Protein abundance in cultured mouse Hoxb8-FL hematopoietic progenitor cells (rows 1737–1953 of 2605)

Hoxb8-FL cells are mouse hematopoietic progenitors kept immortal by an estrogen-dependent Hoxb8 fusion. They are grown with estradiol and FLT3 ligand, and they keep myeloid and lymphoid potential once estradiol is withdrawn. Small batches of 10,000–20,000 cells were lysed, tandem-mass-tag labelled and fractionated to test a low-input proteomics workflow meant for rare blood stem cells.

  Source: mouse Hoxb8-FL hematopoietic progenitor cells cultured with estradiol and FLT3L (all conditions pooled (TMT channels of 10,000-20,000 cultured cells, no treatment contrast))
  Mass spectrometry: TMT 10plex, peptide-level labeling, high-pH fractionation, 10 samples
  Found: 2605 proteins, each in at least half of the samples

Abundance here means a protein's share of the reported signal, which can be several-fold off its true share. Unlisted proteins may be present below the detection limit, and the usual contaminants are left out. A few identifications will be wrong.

1737. cGMP-dependent 3',5'-cyclic phosphodiesterase (Pde2a) — 77 ppm
1738. General vesicular transport factor p115 (Uso1) — 76 ppm
1739. Large ribosomal subunit protein bL9m (Mrpl9) — 76 ppm
1740. Omega-amidase NIT2 (Nit2) — 76 ppm
1741. Keratin, type I cytoskeletal 19 (Krt19) — 76 ppm
1742. Quinone oxidoreductase-like protein 1 (Cryzl1) — 76 ppm
1743. Uroporphyrinogen decarboxylase (Urod) — 76 ppm
1744. Transducin beta-like protein 3 (Tbl3) — 76 ppm
1745. Copper transport protein ATOX1 (Atox1) — 76 ppm
1746. Exosome complex component RRP46 (Exosc5) — 76 ppm
1747. Formin-like protein 1 (Fmnl1) — 75 ppm
1748. Proline-, glutamic acid- and leucine-rich protein 1 (Pelp1) — 75 ppm
1749. 3-mercaptopyruvate sulfurtransferase (Mpst) — 75 ppm
1750. Myc box-dependent-interacting protein 1 (Bin1) — 75 ppm
1751. N-alpha-acetyltransferase 40 (Naa40) — 75 ppm
1752. Dihydrolipoyllysine-residue acetyltransferase component of pyruvate dehydrogenase complex, mitochondrial (Dlat) — 75 ppm
1753. Ribosomal RNA-processing protein 7 homolog A (Rrp7a) — 75 ppm
1754. Putative phospholipase B-like 2 (Plbd2) — 75 ppm
1755. Large ribosomal subunit protein uL18m (Mrpl18) — 75 ppm
1756. Large ribosomal subunit protein uL22m (Mrpl22) — 74 ppm
1757. V-type proton ATPase 116 kDa subunit a 1 (Atp6v0a1) — 74 ppm
1758. Casein kinase II subunit alpha' (Csnk2a2) — 74 ppm
1759. Protein ELYS (Ahctf1) — 74 ppm
1760. Ras-related protein Rap-1b (Rap1b) — 74 ppm
1761. MAP kinase-activated protein kinase 2 (Mapkapk2) — 74 ppm
1762. Catechol O-methyltransferase (Comt) — 74 ppm
1763. N-acetylneuraminate lyase (Npl) — 74 ppm
1764. Signal transducer and activator of transcription 1 (Stat1) — 73 ppm
1765. NIF3-like protein 1 (Nif3l1) — 73 ppm
1766. Transforming growth factor beta-1 proprotein (Tgfb1) — 73 ppm
1767. Large neutral amino acids transporter small subunit 1 (Slc7a5) — 73 ppm
1768. Mediator of DNA damage checkpoint protein 1 (Mdc1) — 73 ppm
1769. Swi5-dependent recombination DNA repair protein 1 homolog (Sfr1) — 73 ppm
1770. Glutaredoxin-related protein 5, mitochondrial (Glrx5) — 73 ppm
1771. Transforming growth factor-beta-induced protein ig-h3 (Tgfbi) — 73 ppm
1772. Actin-binding protein WASF2 (Wasf2) — 73 ppm
1773. Aminopeptidase B (Rnpep) — 73 ppm
1774. Vacuolar protein sorting-associated protein 35 (Vps35) — 73 ppm
1775. Importin subunit alpha-4 (Kpna3) — 73 ppm
1776. NADH dehydrogenase [ubiquinone] 1 beta subcomplex subunit 7 (Ndufb7) — 73 ppm
1777. Large ribosomal subunit protein bL19m (Mrpl19) — 72 ppm
1778. Ankyrin repeat domain-containing protein 13A (Ankrd13a) — 72 ppm
1779. CCAAT/enhancer-binding protein zeta (Cebpz) — 72 ppm
1780. Mast/stem cell growth factor receptor Kit (Kit) — 72 ppm
1781. RNA-binding protein Musashi homolog 2 (Msi2) — 72 ppm
1782. Thyroglobulin (Tg) — 72 ppm
1783. Small ribosomal subunit protein uS7m (Mrps7) — 72 ppm
1784. Wings apart-like protein homolog (Wapl) — 72 ppm
1785. Retinoid-inducible serine carboxypeptidase (Scpep1) — 72 ppm
1786. Ribosyldihydronicotinamide dehydrogenase [quinone] (Nqo2) — 72 ppm
1787. Alpha-2-macroglobulin receptor-associated protein (Lrpap1) — 72 ppm
1788. Proline dehydrogenase 1, mitochondrial (Prodh) — 71 ppm
1789. Box C/D snoRNA protein 1 (Znhit6) — 71 ppm
1790. Integrin beta-2 (Itgb2) — 71 ppm
1791. GA-binding protein alpha chain (Gabpa) — 71 ppm
1792. DNA polymerase delta subunit 3 (Pold3) — 71 ppm
1793. Unconventional myosin-Ic (Myo1c) — 71 ppm
1794. DNA repair protein complementing XP-C cells homolog (Xpc) — 70 ppm
1795. Interferon regulatory factor 2-binding protein 2 (Irf2bp2) — 70 ppm
1796. RNA-binding protein 5 (Rbm5) — 70 ppm
1797. DnaJ homolog subfamily B member 1 (Dnajb1) — 70 ppm
1798. Apoptosis-associated speck-like protein containing a CARD (Pycard) — 70 ppm
1799. Bifunctional polynucleotide phosphatase/kinase (Pnkp) — 70 ppm
1800. Nuclear autoantigen Sp-100 (Sp100) — 69 ppm
1801. MOB kinase activator 1B (Mob1b) — 69 ppm
1802. Fascin (Fscn1) — 69 ppm
1803. Costars family protein ABRACL (Abracl) — 69 ppm
1804. V-type proton ATPase subunit H (Atp6v1h) — 69 ppm
1805. Pseudouridylate synthase 1 homolog (Pus1) — 69 ppm
1806. Acid ceramidase (Asah1) — 69 ppm
1807. CUGBP Elav-like family member 1 (Celf1) — 69 ppm
1808. Leucine-rich repeat-containing protein 40 (Lrrc40) — 69 ppm
1809. Small ribosomal subunit protein mS27 (Mrps27) — 68 ppm
1810. Syntaxin-binding protein 2 (Stxbp2) — 68 ppm
1811. Outer mitochondrial transmembrane helix translocase (Atad1) — 68 ppm
1812. Transmembrane emp24 domain-containing protein 5 (Tmed5) — 68 ppm
1813. Mitochondrial-processing peptidase subunit beta (Pmpcb) — 68 ppm
1814. Acidic leucine-rich nuclear phosphoprotein 32 family member E (Anp32e) — 68 ppm
1815. Lactadherin (Mfge8) — 68 ppm
1816. Superkiller complex protein 8 (Skic8) — 68 ppm
1817. N-alpha-acetyltransferase 25, NatB auxiliary subunit (Naa25) — 68 ppm
1818. Chromodomain-helicase-DNA-binding protein 1 (Chd1) — 68 ppm
1819. Biliverdin reductase A (Blvra) — 68 ppm
1820. General transcription factor IIE subunit 2 (Gtf2e2) — 68 ppm
1821. RNA polymerase II subunit A C-terminal domain phosphatase (Ctdp1) — 68 ppm
1822. Glycerol-3-phosphate dehydrogenase 1-like protein (Gpd1l) — 68 ppm
1823. Structural maintenance of chromosomes protein 6 (Smc6) — 67 ppm
1824. NADH dehydrogenase [ubiquinone] 1 alpha subcomplex subunit 7 (Ndufa7) — 67 ppm
1825. Integrin beta-3 (Itgb3) — 67 ppm
1826. Targeting protein for Xklp2 (Tpx2) — 67 ppm
1827. Lipopolysaccharide-responsive and beige-like anchor protein (Lrba) — 67 ppm
1828. Fibromodulin (Fmod) — 67 ppm
1829. Trafficking protein particle complex subunit 3 (Trappc3) — 67 ppm
1830. GDP-L-fucose synthase (Gfus) — 67 ppm
1831. Vacuolar protein sorting-associated protein 26B (Vps26b) — 67 ppm
1832. ATP-dependent zinc metalloprotease YME1L1 (Yme1l1) — 67 ppm
1833. Cystatin-F (Cst7) — 66 ppm
1834. Set1/Ash2 histone methyltransferase complex subunit ASH2 (Ash2l) — 66 ppm
1835. Ribose-phosphate pyrophosphokinase 2 (Prps2) — 66 ppm
1836. Voltage-dependent calcium channel subunit alpha-2/delta-1 (Cacna2d1) — 66 ppm
1837. CDKN2A-interacting protein (Cdkn2aip) — 66 ppm
1838. Exocyst complex component 8 (Exoc8) — 66 ppm
1839. Vacuolar protein sorting-associated protein 26A (Vps26a) — 66 ppm
1840. Oligoribonuclease, mitochondrial (Rexo2) — 66 ppm
1841. Nuclear pore complex protein Nup50 (Nup50) — 66 ppm
1842. Long-chain-fatty-acid--CoA ligase 4 (Acsl4) — 66 ppm
1843. Catenin delta-1 (Ctnnd1) — 66 ppm
1844. Ribosome biogenesis protein BOP1 (Bop1) — 66 ppm
1845. Collagen alpha-1(VI) chain (Col6a1) — 66 ppm
1846. NADH dehydrogenase [ubiquinone] flavoprotein 2, mitochondrial (Ndufv2) — 66 ppm
1847. Ras-related protein Rab-43 (Rab43) — 65 ppm
1848. Histone deacetylase 2 (Hdac2) — 65 ppm
1849. Retinitis pigmentosa 9 protein homolog (rp9) — 65 ppm
1850. Ubiquitin-conjugating enzyme E2 R2 (Ube2r2) — 65 ppm
1851. 26S proteasome non-ATPase regulatory subunit 5 (Psmd5) — 65 ppm
1852. Histone-lysine N-methyltransferase SETD7 (Setd7) — 65 ppm
1853. DnaJ homolog subfamily B member 6 (Dnajb6) — 65 ppm
1854. Translation initiation factor eIF2B subunit beta (Eif2b2) — 65 ppm
1855. Fatty acid CoA ligase Acsl3 (Acsl3) — 65 ppm
1856. Casein kinase II subunit beta (Csnk2b) — 65 ppm
1857. Coiled-coil domain-containing protein 50 (Ccdc50) — 65 ppm
1858. Beta-hexosaminidase subunit beta (Hexb) — 65 ppm
1859. MYG1 exonuclease (Myg1) — 65 ppm
1860. PDZ and LIM domain protein 1 (Pdlim1) — 65 ppm
1861. Replication protein A 14 kDa subunit (Rpa3) — 64 ppm
1862. NADH dehydrogenase [ubiquinone] 1 beta subcomplex subunit 9 (Ndufb9) — 64 ppm
1863. Small ribosomal subunit protein uS15m (Mrps15) — 64 ppm
1864. NADH dehydrogenase [ubiquinone] 1 alpha subcomplex subunit 13 (Ndufa13) — 64 ppm
1865. UTP--glucose-1-phosphate uridylyltransferase (Ugp2) — 64 ppm
1866. Lipid droplet-regulating VLDL assembly factor AUP1 (Aup1) — 64 ppm
1867. Hydroxymethylglutaryl-CoA lyase, mitochondrial (Hmgcl) — 64 ppm
1868. OTU domain-containing protein 4 (Otud4) — 64 ppm
1869. Pre-mRNA-splicing regulator WTAP (Wtap) — 64 ppm
1870. Nuclear valosin-containing protein-like (Nvl) — 64 ppm
1871. Protein phosphatase 1A (Ppm1a) — 64 ppm
1872. Acyl-protein thioesterase 1 (Lypla1) — 64 ppm
1873. BRI3-binding protein (Bri3bp) — 64 ppm
1874. RNA-binding protein FXR2 (Fxr2) — 63 ppm
1875. Protein LSM12 (Lsm12) — 63 ppm
1876. Large ribosomal subunit protein uL11m (Mrpl11) — 63 ppm
1877. Ubiquitin-fold modifier 1 (Ufm1) — 63 ppm
1878. Histone-lysine N-methyltransferase EHMT2 (Ehmt2) — 63 ppm
1879. ADP-ribosylation factor-like protein 6-interacting protein 1 (Arl6ip1) — 63 ppm
1880. Coiled-coil domain-containing protein 88B (Ccdc88b) — 63 ppm
1881. Methylcrotonoyl-CoA carboxylase beta chain, mitochondrial (Mccc2) — 63 ppm
1882. GTP-binding protein Rheb (Rheb) — 63 ppm
1883. Large ribosomal subunit protein uL30m (Mrpl30) — 63 ppm
1884. RING-type E3 ubiquitin-protein ligase PPIL2 (Ppil2) — 63 ppm
1885. Protein BUD31 homolog (Bud31) — 63 ppm
1886. Tyrosine-protein kinase Lyn (Lyn) — 63 ppm
1887. Bromodomain-containing protein 4 (Brd4) — 62 ppm
1888. Macrophage-expressed gene 1 protein (Mpeg1) — 62 ppm
1889. Protein transport protein Sec61 subunit beta (Sec61b) — 62 ppm
1890. 2-amino-3-ketobutyrate coenzyme A ligase, mitochondrial (Gcat) — 62 ppm
1891. PRKR-interacting protein 1 (Prkrip1) — 62 ppm
1892. Procathepsin L (Ctsl) — 62 ppm
1893. Serine/threonine-protein phosphatase 6 regulatory subunit 1 (Ppp6r1) — 62 ppm
1894. PHD finger protein 14 (Phf14) — 62 ppm
1895. Nucleolar complex protein 3 homolog (Noc3l) — 61 ppm
1896. Protein farnesyltransferase/geranylgeranyltransferase type-1 subunit alpha (Fnta) — 61 ppm
1897. Methylcrotonoyl-CoA carboxylase subunit alpha, mitochondrial (Mccc1) — 61 ppm
1898. Small ribosomal subunit protein mS22 (Mrps22) — 61 ppm
1899. Endoplasmic reticulum lectin 1 (Erlec1) — 61 ppm
1900. Translation initiation factor eIF2B subunit delta (Eif2b4) — 61 ppm
1901. Arachidonate 5-lipoxygenase-activating protein (Alox5ap) — 61 ppm
1902. Telomere-associated protein RIF1 (Rif1) — 61 ppm
1903. 7-dehydrocholesterol reductase (Dhcr7) — 61 ppm
1904. Small ribosomal subunit protein mS23 (Mrps23) — 61 ppm
1905. Survival of motor neuron-related-splicing factor 30 (Smndc1) — 61 ppm
1906. Lactoylglutathione lyase (Glo1) — 60 ppm
1907. Melanoma inhibitory activity protein 2 (Mia2) — 60 ppm
1908. Coiled-coil domain-containing protein 25 (Ccdc25) — 60 ppm
1909. Peptidyl-prolyl cis-trans isomerase FKBP1A (Fkbp1a) — 60 ppm
1910. NAD(P)H-hydrate epimerase (Naxe) — 60 ppm
1911. Ribonucleoprotein PTB-binding 1 (Raver1) — 60 ppm
1912. Tumor necrosis factor alpha-induced protein 8 (Tnfaip8) — 60 ppm
1913. Amine oxidase [copper-containing] 3 (Aoc3) — 60 ppm
1914. Peptidyl-prolyl cis-trans isomerase-like 4 (Ppil4) — 60 ppm
1915. Mitochondrial inner membrane protein OXA1L (Oxa1l) — 60 ppm
1916. Golgi to ER traffic protein 4 homolog (Get4) — 60 ppm
1917. LanC-like protein 2 (Lancl2) — 60 ppm
1918. Methylosome protein WDR77 (Wdr77) — 60 ppm
1919. Centrosomal protein of 55 kDa (Cep55) — 60 ppm
1920. UBX domain-containing protein 7 (Ubxn7) — 60 ppm
1921. Nuclear protein localization protein 4 homolog (Nploc4) — 59 ppm
1922. Biorientation of chromosomes in cell division protein 1-like 1 (Bod1l) — 59 ppm
1923. IgE-binding protein (Iap) — 59 ppm
1924. 3-ketodihydrosphingosine reductase (Kdsr) — 59 ppm
1925. Serine/threonine-protein kinase PRP4 homolog (Prp4k) — 59 ppm
1926. Ras GTPase-activating-like protein IQGAP2 (Iqgap2) — 59 ppm
1927. Ras-related protein Rab-5A (Rab5a) — 59 ppm
1928. Protein Wiz (Wiz) — 59 ppm
1929. Di-N-acetylchitobiase (Ctbs) — 59 ppm
1930. N(4)-(beta-N-acetylglucosaminyl)-L-asparaginase (Aga) — 59 ppm
1931. 2',5'-phosphodiesterase 12 (Pde12) — 59 ppm
1932. La-related protein 7 (Larp7) — 59 ppm
1933. Histone PARylation factor 1 (Hpf1) — 59 ppm
1934. Protein ZNRD2 (Znrd2) — 58 ppm
1935. Complement component receptor 1-like protein (Cr1l) — 58 ppm
1936. BolA-like protein 1 (Bola1) — 58 ppm
1937. 3-hydroxyacyl-CoA dehydrogenase type-2 (Hsd17b10) — 58 ppm
1938. Phospholipid hydroperoxide glutathione peroxidase GPX4 (Gpx4) — 58 ppm
1939. Single-stranded DNA-binding protein, mitochondrial (Ssbp1) — 58 ppm
1940. Probable ribosome biogenesis protein RLP24 (Rsl24d1) — 58 ppm
1941. GMP reductase 1 (Gmpr) — 58 ppm
1942. Pre-mRNA 3'-end-processing factor FIP1 (Fip1l1) — 58 ppm
1943. Glycine cleavage system H protein, mitochondrial (Gcsh) — 57 ppm
1944. Endoribonuclease LACTB2 (Lactb2) — 57 ppm
1945. Kelch-like ECH-associated protein 1 (Keap1) — 57 ppm
1946. Pre-mRNA-splicing factor CWC22 homolog (Cwc22) — 57 ppm
1947. 17S U2 SnRNP complex component HTATSF1 (Htatsf1) — 57 ppm
1948. Keratin, type I cytoskeletal 18 (Krt18) — 56 ppm
1949. RNA-binding protein 10 (Rbm10) — 56 ppm
1950. ATPase family AAA domain-containing protein 2 (Atad2) — 56 ppm
1951. DNA-directed RNA polymerase II subunit RPB3 (Polr2c) — 56 ppm
1952. GPI-anchor transamidase (Pigk) — 56 ppm
1953. Vacuolar ATPase assembly protein VMA22 (Vma22) — 56 ppm